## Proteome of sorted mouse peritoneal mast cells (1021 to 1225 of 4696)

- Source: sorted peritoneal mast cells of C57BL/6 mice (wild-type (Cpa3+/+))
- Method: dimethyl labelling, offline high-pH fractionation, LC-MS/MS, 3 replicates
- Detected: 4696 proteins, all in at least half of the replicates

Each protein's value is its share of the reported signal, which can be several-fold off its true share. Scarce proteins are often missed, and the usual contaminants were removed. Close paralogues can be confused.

Ubiquitin carboxyl-terminal hydrolase 7 (Usp7): 82 ppm; Translin-associated protein X (Tsnax): 82 ppm; Large ribosomal subunit protein uL24 (Rpl26): 82 ppm; ATP synthase F(0) complex subunit k, mitochondrial (Atp5mk): 82 ppm; N-acylglucosamine 2-epimerase (Renbp): 81 ppm; Proteasome subunit beta type-2 (Psmb2): 81 ppm; N-acetylgalactosamine kinase (Galk2): 81 ppm; UTP--glucose-1-phosphate uridylyltransferase (Ugp2): 81 ppm; Tyrosine-protein phosphatase non-receptor type substrate 1 (Sirpa): 81 ppm; Secretory carrier-associated membrane protein 3 (Scamp3): 81 ppm; 3-ketoacyl-CoA thiolase, mitochondrial (Acaa2): 81 ppm; Fatty acid-binding protein, adipocyte (Fabp4): 81 ppm; Ubiquitin carboxyl-terminal hydrolase isozyme L3 (Uchl3/Uchl4): 80 ppm; Cytoplasmic dynein 1 intermediate chain 2 (Dync1i2): 80 ppm; Clathrin light chain B (Cltb): 80 ppm; Tryptophan--tRNA ligase, cytoplasmic (Wars1): 80 ppm; Medium-chain specific acyl-CoA dehydrogenase, mitochondrial (Acadm): 80 ppm; Stomatin-like protein 2, mitochondrial (Stoml2): 80 ppm; Trafficking protein particle complex 8 (Trappc8): 80 ppm; Ras-related C3 botulinum toxin substrate 1 (Rac1/Rac3): 79 ppm.
26S proteasome non-ATPase regulatory subunit 6 (Psmd6): 79 ppm; FK506-binding protein 15 (Fkbp15): 79 ppm; Arachidonate 5-lipoxygenase-activating protein (Alox5ap): 79 ppm; Serine/threonine-protein kinase VRK1 (Vrk1): 79 ppm; Ubiquitin thioesterase OTUB1 (Otub1): 79 ppm; Pinin (Pnn): 79 ppm; Pro-interleukin-16 (Il16): 79 ppm; Cell division cycle and apoptosis regulator protein 1 (Ccar1): 79 ppm; WASH complex subunit 2 (Washc2): 79 ppm; Sorbitol dehydrogenase (Sord): 79 ppm; Leucine-rich repeat-containing protein 59 (Lrrc59): 79 ppm; Nucleobindin-2 (Nucb2): 79 ppm; Copine-1 (Cpne1): 78 ppm; Argininosuccinate lyase (Asl): 78 ppm; Trifunctional purine biosynthetic protein adenosine-3 (Gart): 78 ppm; Eukaryotic translation initiation factor 4B (Eif4b): 78 ppm; Ubiquitin carboxyl-terminal hydrolase 14 (Usp14): 78 ppm; Keratin, type II cytoskeletal 7 (Krt7): 78 ppm; Epididymis-specific alpha-mannosidase (Man2b2): 77 ppm; CYFIP-related Rac1 interactor B (Cyrib): 77 ppm.
Antigen peptide transporter 2 (Tap2): 77 ppm; Heat shock 70 kDa protein 4L (Hspa4l): 77 ppm; Nuclear pore complex protein Nup93 (Nup93): 77 ppm; Eukaryotic translation initiation factor 3 subunit F (Eif3f): 77 ppm; Epidermal growth factor receptor substrate 15-like 1 (Eps15l1): 77 ppm; Apoptosis inhibitor 5 (Api5): 77 ppm; Acylphosphatase-1 (Acyp1): 77 ppm; Heterogeneous nuclear ribonucleoprotein A/B (Hnrnpab): 77 ppm; Heat shock 70 kDa protein 1A (Hspa1a/Hspa1b): 77 ppm; Signal peptidase complex subunit 3 (Spcs3): 76 ppm; Aspartyl aminopeptidase (Dnpep): 76 ppm; Prolyl endopeptidase (Prep): 76 ppm; Ran-specific GTPase-activating protein (Ranbp1): 76 ppm; Treacle protein (Tcof1): 76 ppm; Puromycin-sensitive aminopeptidase (Npepps): 76 ppm; Cytochrome c, somatic (Cycs): 76 ppm; Complement C3 (C3): 75 ppm; Serine/threonine-protein kinase 10 (Stk10): 75 ppm; Transmembrane protein 43 (Tmem43): 75 ppm; Eukaryotic elongation factor 2 kinase (Eef2k): 75 ppm.
Serine-threonine kinase receptor-associated protein (Strap): 75 ppm; Isocitrate dehydrogenase [NAD] subunit, mitochondrial (Idh3b): 75 ppm; Enhancer of rudimentary homolog (Erh): 75 ppm; Leucine-rich repeat-containing protein 47 (Lrrc47): 75 ppm; Large ribosomal subunit protein eL38 (Rpl38): 75 ppm; 26S proteasome regulatory subunit 6B (Psmc4): 75 ppm; Tubulin beta-2A chain (Tubb2a): 74 ppm; Large neutral amino acids transporter small subunit 1 (Slc7a5): 74 ppm; TNF receptor-associated factor 5 (Traf5): 74 ppm, seen in 2 of 3; Cytochrome c oxidase subunit 6C (Cox6c): 74 ppm; Oxysterol-binding protein-related protein 8 (Osbpl8): 74 ppm; Tensin-1 (Tns1): 74 ppm; Hypoxanthine-guanine phosphoribosyltransferase (Hprt1): 74 ppm; Protein phosphatase 1 regulatory subunit 21 (Ppp1r21): 74 ppm; Glycerol-3-phosphate dehydrogenase, mitochondrial (Gpd2): 73 ppm; Eukaryotic translation initiation factor 3 subunit I (Eif3i): 73 ppm; Actin-like protein 6A (Actl6a): 73 ppm; Prostacyclin synthase (Ptgis): 73 ppm; Centrosome-associated protein CEP250 (Cep250): 73 ppm; Protein mago nashi homolog (Magoh/Magohb): 73 ppm.
Prostaglandin reductase 2 (Ptgr2): 73 ppm; Tyrosine-protein phosphatase non-receptor type 1 (Ptpn1): 73 ppm; Cytosolic endo-beta-N-acetylglucosaminidase (Engase): 73 ppm; Elongin-C (Eloc): 73 ppm; Ras GTPase-activating protein-binding protein 2 (G3bp2): 72 ppm; Torsin-1A-interacting protein 1 (Tor1aip1): 72 ppm; GTP-binding protein (Ifi47): 72 ppm; Cathepsin B (Ctsb): 72 ppm; Beta-mannosidase (Manba): 72 ppm; Sideroflexin-1 (Sfxn1): 72 ppm; Zinc finger CW-type PWWP domain protein 1 (Zcwpw1): 72 ppm; Intersectin-1 (Itsn1): 72 ppm; Flotillin-2 (Flot2): 72 ppm; Serine protease inhibitor A3K (Serpina3k): 72 ppm; Rap1 GTPase-GDP dissociation stimulator 1 (Rap1gds1): 71 ppm; Rab11 family-interacting protein 1 (Rab11fip1): 71 ppm; Transcription elongation regulator 1 (Tcerg1): 71 ppm; Ras-related protein Rab-31 (Rab31): 70 ppm; AH receptor-interacting protein (Aip): 70 ppm; Adenylosuccinate lyase (Adsl): 70 ppm.
Inorganic pyrophosphatase (Ppa1): 70 ppm; DnaJ homolog subfamily C member 5 (Dnajc5): 70 ppm; Small nuclear ribonucleoprotein Sm D1 (Snrpd1): 70 ppm; Leukocyte surface antigen CD47 (Cd47): 70 ppm; Neurobeachin-like protein 2 (Nbeal2): 70 ppm; Guanylate-binding protein 3 (Gbp3): 70 ppm; Tripeptidyl-peptidase 2 (Tpp2): 70 ppm; Ribosomal protein S6 kinase alpha-1 (Rps6ka1): 69 ppm; DnaJ homolog subfamily C member 8 (Dnajc8): 69 ppm; Transportin-1 (Tnpo1): 69 ppm; Ankyrin repeat domain-containing protein 13A (Ankrd13a): 69 ppm; Alpha-centractin (Actr1a): 69 ppm; Heat shock-related 70 kDa protein 2 (Hspa2): 69 ppm; Twinfilin-1 (Twf1): 69 ppm; Calponin-2 (Cnn2): 69 ppm; Galactokinase (Galk1): 69 ppm; Actin nucleation-promoting factor WAS (Was): 69 ppm; Stalled ribosome sensor GCN1 (Gcn1): 69 ppm; Apolipoprotein B receptor (Apobr): 69 ppm; Regulator of chromosome condensation (Rcc1): 68 ppm.
Large ribosomal subunit protein eL21 (Rpl21): 68 ppm; UV excision repair protein RAD23 homolog B (Rad23b): 68 ppm; DnaJ heat shock protein family (Hsp40) member C13 (Dnajc13): 68 ppm; Lactoylglutathione lyase (Glo1): 68 ppm; Ribosome maturation protein SBDS (Sbds): 68 ppm; Arginase-1 (Arg1): 68 ppm; Copine-3 (Cpne3): 68 ppm; Pyridoxal phosphate homeostasis protein (Plpbp): 68 ppm; N-acetylneuraminate lyase (Npl): 67 ppm; Exosome RNA helicase MTR4 (Mtrex): 67 ppm; Proliferating cell nuclear antigen (Pcna): 67 ppm; RNA-binding protein 39 (Rbm39): 66 ppm; Zyxin (Zyx): 66 ppm; ARF GTPase-activating protein GIT2 (Git2): 66 ppm; Glycine--tRNA ligase (Gars1): 66 ppm; Sorting nexin-6 (Snx6): 66 ppm; Sodium/potassium-transporting ATPase subunit beta-3 (Atp1b3): 66 ppm; Lysozyme C-2 (Lyz2): 66 ppm; Cleavage and polyadenylation specificity factor subunit 6 (Cpsf6): 66 ppm; Dynamin-1 (Dnm1): 66 ppm, seen in 2 of 3.
Neural cell adhesion molecule 1 (Ncam1): 65 ppm; Regulator of G-protein signaling 18 (Rgs18): 65 ppm; Alkyldihydroxyacetonephosphate synthase, peroxisomal (Agps): 65 ppm; Antiviral innate immune response receptor RIG-I (Rigi): 65 ppm; Regulation of nuclear pre-mRNA domain-containing protein 1B (Rprd1b): 65 ppm; Glutathione S-transferase omega-1 (Gsto1): 65 ppm; Proto-oncogene tyrosine-protein kinase Src (Src): 65 ppm; SEC24 homolog C, COPII coat complex component (Sec24c): 65 ppm; Proto-oncogene vav (Vav1): 65 ppm; Translocation protein SEC62 (Sec62): 65 ppm; Phospholipid-transporting ATPase IA (Atp8a1): 65 ppm; Dolichyl-diphosphooligosaccharide--protein glycosyltransferase subunit STT3A (Stt3a): 65 ppm; Chloride intracellular channel protein 4 (Clic4): 64 ppm; Beta-arrestin-1 (Arrb1): 64 ppm; Sarcolemmal membrane-associated protein (Slmap): 64 ppm; Hippocalcin-like protein 1 (Hpcal1/Hpca): 64 ppm; DNA replication licensing factor MCM5 (Mcm5): 63 ppm; Phosphoinositide 3-kinase regulatory subunit 4 (Pik3r4): 63 ppm; Adenylosuccinate synthetase isozyme 2 (Adss2): 63 ppm; Coatomer subunit gamma-2 (Copg2): 63 ppm.
Acidic leucine-rich nuclear phosphoprotein 32 family member B (Anp32b): 63 ppm; Exocyst complex component 1 (Exoc1): 63 ppm; TBC1 domain family member 9B (Tbc1d9b): 63 ppm; MICOS complex subunit Mic27 (Apool): 63 ppm; Dolichyl-diphosphooligosaccharide--protein glycosyltransferase subunit DAD1 (Dad1): 63 ppm; Leucine--tRNA ligase, cytoplasmic (Lars1): 63 ppm; KH domain-containing, RNA-binding, signal transduction-associated protein 1 (Khdrbs1): 63 ppm; FACT complex subunit SSRP1 (Ssrp1): 63 ppm; Neuronal membrane glycoprotein M6-a (Gpm6a): 63 ppm; Cap-specific mRNA (nucleoside-2'-O-)-methyltransferase 1 (Cmtr1): 63 ppm; Dolichyl-diphosphooligosaccharide--protein glycosyltransferase subunit STT3B (Stt3b): 63 ppm; Cell adhesion molecule 1 (Cadm1): 63 ppm; Nucleoporin 205 (Nup205): 63 ppm; Huntingtin-interacting protein 1 (Hip1): 63 ppm; PRA1 family protein 3 (Arl6ip5): 62 ppm; Signal-induced proliferation-associated 1-like protein 1 (Sipa1l1): 62 ppm; Charged multivesicular body protein 4b (Chmp4b): 62 ppm; Guanine nucleotide-binding protein G(q) subunit alpha (Gnaq): 62 ppm; Dynactin subunit 4 (Dctn4): 62 ppm; Ubiquitin-like modifier-activating enzyme 6 (Uba6): 62 ppm.
Peptidyl-prolyl cis-trans isomerase FKBP1A (Fkbp1a): 62 ppm; Shootin-1 (Shtn1): 62 ppm; Eukaryotic translation initiation factor 3 subunit M (Eif3m): 62 ppm; Dynamin-1-like protein (Dnm1l): 62 ppm; Pituitary tumor-transforming gene 1 protein-interacting protein (Pttg1ip): 62 ppm; Acylglycerol kinase, mitochondrial (Agk): 61 ppm; GMP synthase [glutamine-hydrolyzing] (Gmps): 61 ppm; Unconventional myosin-Ic (Myo1c): 61 ppm; Cytoplasmic FMR1-interacting protein 2 (Cyfip2): 61 ppm; Histone deacetylase 1 (Hdac1): 61 ppm; Xaa-Pro aminopeptidase 1 (Xpnpep1): 61 ppm; Ubiquitin carboxyl-terminal hydrolase 4 (Usp4): 60 ppm; Ifi204: 60 ppm; Glutamine--tRNA ligase (Qars1): 60 ppm; Protein VAC14 homolog (Vac14): 60 ppm; Delta-1-pyrroline-5-carboxylate dehydrogenase, mitochondrial (Aldh4a1): 60 ppm; Signal transducer and activator of transcription 3 (Stat3): 60 ppm; Protein S100-A13 (S100a13): 60 ppm; DnaJ homolog subfamily C member 9 (Dnajc9): 60 ppm; AP-1 complex subunit gamma-1 (Ap1g1): 60 ppm.
eIF5-mimic protein 2 (Bzw1): 60 ppm; [F-actin]-monooxygenase MICAL1 (Mical1): 59 ppm; Cystatin-B (Cstb): 59 ppm; Coiled-coil domain-containing protein 88B (Ccdc88b): 59 ppm; cGMP-dependent 3',5'-cyclic phosphodiesterase (Pde2a): 59 ppm.